## Uncharacterized protein (NCU02236) in Neurospora crassa [Q7S443]

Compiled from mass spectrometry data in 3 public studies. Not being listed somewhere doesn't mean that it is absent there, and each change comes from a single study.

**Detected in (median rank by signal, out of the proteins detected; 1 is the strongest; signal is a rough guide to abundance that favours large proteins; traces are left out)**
  cultured cells: no. 1300 of 3200 (2 studies, 1100 to 1500)
  mycelium: no. 1900 of 3600 (1 study)
  conidia: no. 2200 of 3600 (1 study)